== caz (RNA-binding protein cabeza), Drosophila melanogaster ==

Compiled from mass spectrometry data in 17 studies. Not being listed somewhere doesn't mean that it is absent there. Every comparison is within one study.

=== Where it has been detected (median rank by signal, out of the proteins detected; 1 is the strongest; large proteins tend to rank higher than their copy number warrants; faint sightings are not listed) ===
larva  #1600 of 5000 (1 study)
testis  #1700 of 5700 (1 study)
S2 cells (Drosophila melanogaster with Cricket paralysis virus)  #920 of 1400 (1 study)
midgut  #1200 of 2400 (1 study)
head  #1900 of 4600 (4 studies, 650 to 2500)
prepupa  #2600 of 6900 (1 study)
S2R+ cells  #2900 of 4200 (1 study)

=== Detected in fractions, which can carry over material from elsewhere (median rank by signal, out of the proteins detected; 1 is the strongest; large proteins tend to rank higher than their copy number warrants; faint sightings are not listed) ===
L2-4 cells, chromatin  #210 of 3400 (1 study)
embryo, nucleus  #450 of 3600 (1 study)
L2-4 cells, final pellet  #820 of 3300 (1 study)
L2-4 cells, soluble nuclear extract  #1100 of 3800 (1 study)

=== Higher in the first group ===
indirect flight muscles of adult Drosophila melanogaster; salm knockdown vs wild type: 1.8x (n=2)
Drosophila S2R+ cells; Fl(2)d knockdown vs lacZ control knockdown: 2.1x (n=4)

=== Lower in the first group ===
dissected guts of adult female Drosophila melanogaster; P. entomophila infection (16 h) vs uninfected: 2.3x (n=5)

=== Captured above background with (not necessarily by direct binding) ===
NeutrAvidin pull-downs of biotinylated proteins from fat body of Drosophila melanogaster larvae 6 h after wing imaginal disc ablation; cytosolic V5-TurboID vs lacZ without TurboID: quantified only in cytosolic V5-TurboID (n=3)
NeutrAvidin pull-downs of biotinylated proteins from fat body of non-ablated Drosophila melanogaster larvae, sampled at the 0 h time point; cytosolic V5-TurboID vs lacZ without TurboID: quantified only in cytosolic V5-TurboID (n=3)
anti-FLAG pull-downs from Drosophila melanogaster ovaries; H2A.Z-FlagHA pull-down vs control pull-down: quantified only in H2A.Z bait (n=3)
peptides released from oligo-dT pull-downs of Drosophila S2 cells; formaldehyde crosslinked vs non-crosslinked: quantified only in FA (n=3)
nucleic acid affinity pull-downs from lysates of Drosophila melanogaster S2 cells; poly(I:C) vs poly(C): 4.6x (n=4)
nucleic acid affinity pull-downs from lysates of whole Drosophila melanogaster flies; 5' cap0 dsRNA vs 5' hydroxyl dsRNA: 140x (n=3)

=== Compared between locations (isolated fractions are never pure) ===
Drosophila melanogaster; jump muscle vs flight muscle: 2x higher (n=2)